**dapB – 4-hydroxy-tetrahydrodipicolinate reductase in Helicobacter pylori**

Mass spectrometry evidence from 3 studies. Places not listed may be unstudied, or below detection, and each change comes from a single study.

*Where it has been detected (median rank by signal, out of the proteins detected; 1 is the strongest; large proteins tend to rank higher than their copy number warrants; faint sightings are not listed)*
cultured cells: no. 470 of 1100 (3 studies, 440 to 630)

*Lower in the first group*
trypsin shaving vs no trypsin, 10 min, unfixed cells [shaving supernatant of live Helicobacter pylori strain J99 cells]: 1.7x (n=4)
trypsin shaving vs no trypsin, 20 min, unfixed cells [shaving supernatant of live Helicobacter pylori strain J99 cells]: 2.8x (n=4)
trypsin shaving vs no trypsin, 30 min, unfixed cells [shaving supernatant of live Helicobacter pylori strain J99 cells]: 2.7x (n=4)